## Caenorhabditis elegans crh-1 CREB homolog crh-1

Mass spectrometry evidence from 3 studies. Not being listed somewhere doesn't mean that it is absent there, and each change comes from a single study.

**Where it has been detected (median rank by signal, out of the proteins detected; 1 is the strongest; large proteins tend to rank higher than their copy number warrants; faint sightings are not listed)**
  whole animal: #3100 of 6000 (1 study)
  L4 larva: #4000 of 6000 (1 study)

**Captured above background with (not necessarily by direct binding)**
  DAF-16::TurboID pull-down vs control line pull-down, wild-type background — streptavidin pull-downs of biotinylated proteins from whole Caenorhabditis elegans animals — quantified only in DAF-16 wild type (n=3)
  DAF-16::TurboID pull-down in daf-2(e1370) vs control line pull-down — streptavidin pull-downs of biotinylated proteins from whole Caenorhabditis elegans animals — quantified only in DAF-16 daf-2 (n=3)